Title: zfpl1 Zinc finger protein-like 1 in Danio rerio

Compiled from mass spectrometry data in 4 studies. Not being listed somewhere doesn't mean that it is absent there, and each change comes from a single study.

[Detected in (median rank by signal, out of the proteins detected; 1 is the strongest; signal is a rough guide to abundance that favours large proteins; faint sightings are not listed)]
  PAC2 cells [no. 1500 of 6400 (1 study)]
  liver [no. 2800 of 5200 (1 study)]
  embryo [no. 4900 of 7700 (1 study)]

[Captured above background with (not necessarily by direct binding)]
  BONCAT (DBCO-agarose click) pull-downs from whole zebrafish larvae | AHA-labeled (4 mM, 48 h) vs unlabeled control | quantified only in AHA 48 h (n=3)